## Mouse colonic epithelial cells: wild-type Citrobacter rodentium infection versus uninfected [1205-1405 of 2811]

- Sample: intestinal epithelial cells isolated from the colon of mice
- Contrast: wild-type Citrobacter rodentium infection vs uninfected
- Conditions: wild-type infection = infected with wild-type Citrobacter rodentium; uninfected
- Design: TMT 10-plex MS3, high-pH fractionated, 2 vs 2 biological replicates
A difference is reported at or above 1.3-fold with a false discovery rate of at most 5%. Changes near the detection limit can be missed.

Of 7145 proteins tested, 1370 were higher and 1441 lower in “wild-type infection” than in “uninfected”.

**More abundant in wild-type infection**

| symbol | protein | fold | replicates agreeing | q |
| --- | --- | --- | --- | --- |
| Aven | Cell death regulator Aven | 1.5× | 2/2 | 0.0009 |
| Secisbp2l | SECIS binding protein 2-like | 1.5× | 2/2 | 0.005 |
| Prodh | Proline dehydrogenase 1, mitochondrial | 1.5× | 2/2 | 0.0009 |
| Nup50 | Nuclear pore complex protein Nup50 | 1.5× | 2/2 | 0.002 |
| Txndc15 | Thioredoxin domain-containing protein 15 | 1.5× | 2/2 | 0.003 |
| Srrm2 | Serine/arginine repetitive matrix protein 2 | 1.5× | 2/2 | 0.0009 |
| Prc1 | Protein regulator of cytokinesis 1 | 1.5× | 2/2 | 0.001 |
| H1-1 | Histone H1.1 | 1.5× | 2/2 | 0.003 |
| Emg1 | Ribosomal RNA small subunit methyltransferase NEP1 | 1.5× | 2/2 | 0.005 |
| Obi1 | ORC ubiquitin ligase 1 | 1.5× | 2/2 | 0.002 |
| Spata5 | Vesicle-fusing ATPase | 1.5× | 2/2 | 0.002 |
| Psmb10 | Proteasome subunit beta type-10 | 1.5× | 2/2 | 0.009 |
| 0610012G03Rik | RIKEN cDNA 0610012G03 gene | 1.5× | 2/2 | 0.001 |
| Yae1d1 | Yae1 domain-containing 1 | 1.5× | 2/2 | 0.001 |
| Drosha | Ribonuclease 3 | 1.5× | 2/2 | 0.0009 |
| L1cam | Neural cell adhesion molecule L1 | 1.5× | 2/2 | 0.002 |
| Zc2hc1a | Zinc finger C2HC domain-containing protein 1A | 1.5× | 2/2 | 0.01 |
| Stat2 | Signal transducer and activator of transcription | 1.5× | 2/2 | 0.02 |
| Brd7 | Bromodomain-containing protein 7 | 1.5× | 2/2 | 0.003 |
| Znrd2 | Protein ZNRD2 | 1.5× | 2/2 | 0.002 |
| Melk | Maternal embryonic leucine zipper kinase | 1.5× | 2/2 | 0.003 |
| Plek2 | Pleckstrin-2 | 1.5× | 2/2 | 0.001 |
| Ctdspl2 | CTD small phosphatase-like protein 2 | 1.5× | 2/2 | 0.003 |
| Mphosph8 | M-phase phosphoprotein 8 | 1.5× | 2/2 | 0.001 |
| Ubn2 | Ubinuclein-2 | 1.5× | 2/2 | 0.003 |
| Bag3 | BAG family molecular chaperone regulator 3 | 1.5× | 2/2 | 0.0009 |
| Cgref1 | Cell growth regulator with EF hand domain protein 1 | 1.5× | 2/2 | 0.002 |
| Mllt10 | Protein AF-10 | 1.5× | 2/2 | 0.001 |
| Rbm27 | RNA-binding protein 27 | 1.5× | 2/2 | 0.003 |
| Rbm8a | RNA-binding protein 8A | 1.5× | 2/2 | 0.005 |
| Msmo1 | Methylsterol monooxygenase 1 | 1.5× | 2/2 | 0.02 |
| Larp1b | La ribonucleoprotein domain family, member 1B | 1.5× | 2/2 | 0.0009 |
| Tox4 | TOX high mobility group box family member 4 | 1.5× | 2/2 | 0.0009 |
| Tmc4 | Transmembrane channel-like protein | 1.5× | 2/2 | 0.002 |
| Rpl10a | Ribosomal protein | 1.5× | 2/2 | 0.004 |
| Tfb2m | Dimethyladenosine transferase 2, mitochondrial | 1.5× | 2/2 | 0.002 |
| Etv6 | Transcription factor ETV6 | 1.5× | 2/2 | 0.006 |
| Os9 | Protein OS-9 | 1.5× | 2/2 | 0.002 |
| Mtdh | Protein LYRIC | 1.5× | 2/2 | 0.0009 |
| Cmc1 | COX assembly mitochondrial protein homolog | 1.5× | 2/2 | 0.008 |
| Med8 | Mediator of RNA polymerase II transcription subunit 8 | 1.5× | 2/2 | 0.001 |
| Ttf1 | Transcription termination factor 1 | 1.5× | 2/2 | 0.001 |
| Sema3b | Semaphorin-3B | 1.5× | 2/2 | 0.001 |
| Foxa1 | Hepatocyte nuclear factor 3-alpha | 1.5× | 2/2 | 0.0009 |
| Eri1 | 3'-5' exoribonuclease 1 | 1.5× | 2/2 | 0.004 |
| Fgfbp1 | Fibroblast growth factor-binding protein 1 | 1.5× | 2/2 | 0.007 |
| Sgpp1 | Sphingosine-1-phosphate phosphatase 1 | 1.5× | 2/2 | 0.0009 |
| Ugt2b5 | UDP-glucuronosyltransferase | 1.5× | 2/2 | 0.01 |
| Asns | Asparagine synthetase [glutamine-hydrolyzing] | 1.5× | 2/2 | 0.008 |
| Cyp4f40 | Cytochrome P450, family 4, subfamily f, polypeptide 40 | 1.5× | 2/2 | 0.008 |
| Med9 | Mediator of RNA polymerase II transcription subunit 9 | 1.5× | 2/2 | 0.002 |
| Wtap | Female-lethal(2)D homolog | 1.5× | 2/2 | 0.001 |
| C1d | Nuclear nucleic acid-binding protein C1D | 1.5× | 2/2 | 0.002 |
| Cd2bp2 | CD2 antigen cytoplasmic tail-binding protein 2 | 1.5× | 2/2 | 0.002 |
| Ptpn1 | Tyrosine-protein phosphatase non-receptor type 1 | 1.5× | 2/2 | 0.001 |
| Cyp51a1 | Lanosterol 14-alpha demethylase | 1.5× | 2/2 | 0.001 |
| Lpcat2 | Lysophosphatidylcholine acyltransferase 2 | 1.5× | 2/2 | 0.001 |
| Rsrc1 | Serine/Arginine-related protein 53 | 1.5× | 2/2 | 0.001 |
| Srsf9 | Serine/arginine-rich splicing factor 9 | 1.5× | 2/2 | 0.02 |
| Ttc1 | Tetratricopeptide repeat protein 1 | 1.5× | 2/2 | 0.004 |
| Rnf126 | E3 ubiquitin-protein ligase RNF126 | 1.5× | 2/2 | 0.003 |
| Cabin1 | Calcineurin-binding protein 1 | 1.5× | 2/2 | 0.003 |
| Ino80e | INO80 complex subunit E | 1.5× | 2/2 | 0.002 |
| Znf609 | Zinc finger protein 609 | 1.5× | 2/2 | 0.001 |
| Rfc4 | Replication factor C subunit 4 | 1.5× | 2/2 | 0.005 |
| Rai1 | Retinoic acid-induced protein 1 | 1.5× | 2/2 | 0.001 |
| Srsf6 | Serine/arginine-rich splicing factor 6 | 1.5× | 2/2 | 0.003 |
| Ppfibp1 | Liprin-beta-1 | 1.5× | 2/2 | 0.005 |
| Lrrc45 | Leucine-rich repeat-containing protein 45 | 1.5× | 2/2 | 0.01 |
| Lrpap1 | Alpha-2-macroglobulin receptor-associated protein | 1.5× | 2/2 | 0.01 |
| Dimt1 | Dimethyladenosine transferase | 1.5× | 2/2 | 0.006 |
| Proser1 | Proline and serine-rich protein 1 | 1.5× | 2/2 | 0.002 |
| Rac2 | Ras-related C3 botulinum toxin substrate 2 | 1.5× | 2/2 | 0.01 |
| Dcbld1 | Discoidin, CUB and LCCL domain-containing protein 1 | 1.5× | 2/2 | 0.006 |
| Ppm1l | Protein phosphatase 1L | 1.5× | 2/2 | 0.007 |
| Wiz | Protein Wiz | 1.5× | 2/2 | 0.001 |
| Mafg | Transcription factor MafG | 1.5× | 2/2 | 0.02 |
| Tut4 | Terminal uridylyltransferase 4 | 1.5× | 2/2 | 0.008 |
| Haus6 | HAUS augmin-like complex, subunit 6 | 1.5× | 2/2 | 0.001 |
| Chrac1 | Chromatin accessibility complex protein 1 | 1.5× | 2/2 | 0.006 |
| Gemin2 | Gem-associated protein 2 | 1.5× | 2/2 | 0.009 |
| Bclaf1 | Bcl-2-associated transcription factor 1 | 1.5× | 2/2 | 0.003 |
| Mcm3 | DNA replication licensing factor MCM3 | 1.5× | 2/2 | 0.003 |
| Hspa1l | Heat shock 70 kDa protein 1-like | 1.5× | 2/2 | 0.01 |
| Rbms2 | RNA-binding motif, single-stranded-interacting protein 2 | 1.5× | 2/2 | 0.007 |
| Phip | PH-interacting protein | 1.5× | 2/2 | 0.002 |
| Tlr2 | Toll-like receptor 2 | 1.5× | 2/2 | 0.02 |
| Ncoa1 | Nuclear receptor coactivator 1 | 1.5× | 2/2 | 0.002 |
| Hmox1 | Heme oxygenase 1 | 1.5× | 2/2 | 0.001 |
| Atad2 | ATPase family AAA domain-containing protein 2 | 1.5× | 2/2 | 0.002 |
| Mcrip2 | MAPK regulated corepressor interacting protein 2 | 1.5× | 2/2 | 0.001 |
| Pkp4 | Plakophilin-4 | 1.5× | 2/2 | 0.0009 |
| Slc38a2 | Sodium-coupled neutral amino acid symporter 2 | 1.5× | 2/2 | 0.004 |
| Frmd4a | FERM domain-containing protein 4A | 1.5× | 2/2 | 0.02 |
| Cpne2 | Copine-2 | 1.5× | 2/2 | 0.01 |
| Nkap | NF-kappa-B-activating protein | 1.5× | 2/2 | 0.002 |
| Naa40 | N-alpha-acetyltransferase 40 | 1.5× | 2/2 | 0.006 |
| Areg | Amphiregulin | 1.5× | 2/2 | 0.009 |
| Gata6 | Transcription factor GATA-6 | 1.5× | 2/2 | 0.007 |
| Rcc1l | RCC1-like G exchanging factor-like protein | 1.5× | 2/2 | 0.001 |

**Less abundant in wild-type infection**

| gene | description | fold | replicates agreeing | q |
| --- | --- | --- | --- | --- |
| Hibadh | 3-hydroxyisobutyrate dehydrogenase, mitochondrial | 1.6× | 2/2 | 0.01 |
| Cyp3a13 | Cytochrome P450 3A13 | 1.6× | 2/2 | 0.001 |
| Cask | Peripheral plasma membrane protein CASK | 1.6× | 2/2 | 0.001 |
| Tln1 | Talin-1 | 1.6× | 2/2 | 0.002 |
| Dip2c | Disco-interacting protein 2 homolog C | 1.6× | 2/2 | 0.004 |
| Hprt1 | Hypoxanthine-guanine phosphoribosyltransferase | 1.6× | 2/2 | 0.0009 |
| Sephs1 | Selenide, water dikinase 1 | 1.6× | 2/2 | 0.001 |
| Arpc1a | Actin-related protein 2/3 complex subunit 1A | 1.6× | 2/2 | 0.0009 |
| Hint2 | Adenosine 5'-monophosphoramidase HINT2 | 1.6× | 2/2 | 0.006 |
| Prkca | Protein kinase C | 1.6× | 2/2 | 0.002 |
| Spr | Sepiapterin reductase | 1.6× | 2/2 | 0.0009 |
| Lamc1 | Laminin subunit gamma-1 | 1.6× | 2/2 | 0.003 |
| Bst1 | ADP-ribosyl cyclase/cyclic ADP-ribose hydrolase | 1.6× | 2/2 | 0.01 |
| Clcn5 | H(+)/Cl(-) exchange transporter 5 | 1.6× | 2/2 | 0.002 |
| Ptges2 | Prostaglandin E synthase 2 | 1.6× | 2/2 | 0.001 |
| Lamb1 | Laminin subunit beta-1 | 1.6× | 2/2 | 0.005 |
| Serpinb9 | Leukocyte elastase inhibitor | 1.6× | 2/2 | 0.001 |
| Cyp4f16 | Cytochrome P450 CYP4F16 | 1.6× | 2/2 | 0.0009 |
| Amt | Aminomethyltransferase, mitochondrial | 1.6× | 2/2 | 0.002 |
| Nudt3 | Diphosphoinositol polyphosphate phosphohydrolase 1 | 1.6× | 2/2 | 0.0008 |
| Ccl6 | C-C motif chemokine 6 | 1.6× | 2/2 | 0.002 |
| Stat5a | Signal transducer and activator of transcription 5A | 1.6× | 2/2 | 0.01 |
| Coro1b | Coronin-1B | 1.6× | 2/2 | 0.0009 |
| Nrbp2 | Nuclear receptor-binding protein 2 | 1.6× | 2/2 | 0.0008 |
| Stard10 | START domain-containing protein 10 | 1.6× | 2/2 | 0.001 |
| Slc25a24 | Mitochondrial adenyl nucleotide antiporter SLC25A24 | 1.6× | 2/2 | 0.001 |
| Lmod1 | Leiomodin-1 | 1.6× | 2/2 | 0.001 |
| Ggt1 | Glutathione hydrolase 1 proenzyme | 1.6× | 2/2 | 0.01 |
| Idh1 | Isocitrate dehydrogenase [NADP] cytoplasmic | 1.6× | 2/2 | 0.001 |
| Hid1 | Protein HID1 | 1.6× | 2/2 | 0.004 |
| Akr7a2 | Aflatoxin B1 aldehyde reductase member 2 | 1.6× | 2/2 | 0.0009 |
| Lypla1 | Acyl-protein thioesterase 1 | 1.6× | 2/2 | 0.0009 |
| Cox7c | Cytochrome c oxidase subunit 7C, mitochondrial | 1.6× | 2/2 | 0.005 |
| Aldh1l1 | Cytosolic 10-formyltetrahydrofolate dehydrogenase | 1.6× | 2/2 | 0.004 |
| Appl2 | DCC-interacting protein 13-beta | 1.6× | 2/2 | 0.0008 |
| Smtn | Smoothelin | 1.6× | 2/2 | 0.002 |
| Dcun1d1 | DCN1-like protein 1 | 1.6× | 2/2 | 0.0009 |
| Inhca | Inhibitor of carbonic anhydrase | 1.6× | 2/2 | 0.002 |
| Cisd1 | CDGSH iron-sulfur domain-containing protein 1 | 1.6× | 2/2 | 0.002 |
| Rin1 | Ras and Rab interactor 1 | 1.6× | 2/2 | 0.001 |
| Trappc6b | Trafficking protein particle complex subunit 6B | 1.6× | 2/2 | 0.001 |
| Fnta | Protein farnesyltransferase/geranylgeranyltransferase type-1 subunit alpha | 1.6× | 2/2 | 0.0009 |
| Slc25a40 | Mitochondrial glutathione transporter SLC25A40 | 1.6× | 2/2 | 0.001 |
| Them4 | Acyl-coenzyme A thioesterase THEM4 | 1.6× | 2/2 | 0.005 |
| Prxl2b | Prostamide/prostaglandin F synthase | 1.6× | 2/2 | 0.001 |
| Rnf7 | RING-box protein 2 | 1.6× | 2/2 | 0.001 |
| Ywhaz | 14-3-3 protein zeta/delta | 1.6× | 2/2 | 0.001 |
| Gltp | Glycolipid transfer protein | 1.6× | 2/2 | 0.001 |
| Pggt1b | Geranylgeranyl transferase type-1 subunit beta | 1.6× | 2/2 | 0.001 |
| Ogdhl | Ogdhl protein | 1.6× | 2/2 | 0.001 |
| Dcn | Decorin | 1.6× | 2/2 | 0.001 |
| Adprh | ADP-ribosylhydrolase ARH1 | 1.6× | 2/2 | 0.002 |
| Oxct1 | Succinyl-CoA:3-ketoacid coenzyme A transferase 1, mitochondrial | 1.6× | 2/2 | 0.003 |
| Gdi2 | Rab GDP dissociation inhibitor beta | 1.6× | 2/2 | 0.002 |
| Otc | Ornithine transcarbamylase, mitochondrial | 1.6× | 2/2 | 0.001 |
| Ago1 | Protein argonaute-1 | 1.6× | 2/2 | 0.0009 |
| Hexa | Beta-hexosaminidase subunit alpha | 1.6× | 2/2 | 0.006 |
| Lta4h | Leukotriene A-4 hydrolase | 1.6× | 2/2 | 0.001 |
| Ndufa8 | NADH dehydrogenase [ubiquinone] 1 alpha subcomplex subunit 8 | 1.6× | 2/2 | 0.006 |
| Slc44a1 | Choline transporter-like protein 1 | 1.6× | 2/2 | 0.0009 |
| Pklr | Pyruvate kinase | 1.6× | 2/2 | 0.004 |
| Tes | Testin | 1.6× | 2/2 | 0.003 |
| Fam221a | Protein FAM221A | 1.6× | 2/2 | 0.003 |
| Got1 | Aspartate aminotransferase, cytoplasmic | 1.6× | 2/2 | 0.001 |
| Vwa1 | von Willebrand factor A domain-containing protein 1 | 1.6× | 2/2 | 0.0009 |
| Adck5 | Uncharacterized aarF domain-containing protein kinase 5 | 1.6× | 2/2 | 0.002 |
| Crim1 | Cysteine-rich motor neuron 1 protein | 1.6× | 2/2 | 0.007 |
| Eif4a2 | RNA helicase | 1.6× | 2/2 | 0.0009 |
| Bnip5 | Protein BNIP5 | 1.6× | 2/2 | 0.001 |
| Lipe | Hormone-sensitive lipase | 1.6× | 2/2 | 0.006 |
| Atp5mj | ATP synthase F(0) complex subunit j, mitochondrial | 1.6× | 2/2 | 0.001 |
| Septin2 | Septin-2 | 1.6× | 2/2 | 0.001 |
| Cachd1 | VWFA and cache domain-containing protein 1 | 1.6× | 2/2 | 0.0009 |
| Itga1 | Integrin alpha-1 | 1.5× | 2/2 | 0.002 |
| Crat | Carnitine O-acetyltransferase | 1.5× | 2/2 | 0.001 |
| Acad8 | Isobutyryl-CoA dehydrogenase, mitochondrial | 1.5× | 2/2 | 0.0009 |
| Vps29 | Vacuolar protein sorting-associated protein 29 | 1.5× | 2/2 | 0.001 |
| Palm | Paralemmin-1 | 1.5× | 2/2 | 0.002 |
| Ctsa | Carboxypeptidase | 1.5× | 2/2 | 0.01 |
| Rab27b | Ras-related protein Rab-27B | 1.5× | 2/2 | 0.002 |
| Pfkl | ATP-dependent 6-phosphofructokinase, liver type | 1.5× | 2/2 | 0.0009 |
| Acot1 | Acyl-coenzyme A thioesterase 1 | 1.5× | 2/2 | 0.003 |
| Cma1 | Chymase | 1.5× | 2/2 | 0.007 |
| Dnaja4 | DnaJ homolog subfamily A member 4 | 1.5× | 2/2 | 0.001 |
| Eno1 | Alpha-enolase | 1.5× | 2/2 | 0.001 |
| Cryab | Alpha-crystallin B chain | 1.5× | 2/2 | 0.003 |
| Serpinh1 | Serpin H1 | 1.5× | 2/2 | 0.003 |
| Fcho1 | F-BAR domain only protein 1 | 1.5× | 2/2 | 0.01 |
| Zfyve1 | Zinc finger FYVE domain-containing protein 1 | 1.5× | 2/2 | 0.0009 |
| Farp2 | FERM, ARHGEF and pleckstrin domain-containing protein 2 | 1.5× | 2/2 | 0.001 |
| Stab1 | Stabilin-1 | 1.5× | 2/2 | 0.0009 |
| Eri3 | ERI1 exoribonuclease 3 | 1.5× | 2/2 | 0.0009 |
| Pnp2 | Purine nucleoside phosphorylase | 1.5× | 2/2 | 0.002 |
| Ptgis | Prostacyclin synthase | 1.5× | 2/2 | 0.002 |
| Fam98c | Family with sequence similarity 98, member C | 1.5× | 2/2 | 0.002 |
| Hibch | 3-hydroxyisobutyryl-CoA hydrolase, mitochondrial | 1.5× | 2/2 | 0.001 |
| Atg7 | Ubiquitin-like modifier-activating enzyme ATG7 | 1.5× | 2/2 | 0.002 |
| Ywhae | 14-3-3 protein epsilon | 1.5× | 2/2 | 0.001 |
| Trim2 | Tripartite motif-containing protein 2 | 1.5× | 2/2 | 0.001 |
| Uck1 | Uridine-cytidine kinase 1 | 1.5× | 2/2 | 0.002 |
| Msrb3 | Peptide-methionine (R)-S-oxide reductase | 1.5× | 2/2 | 0.003 |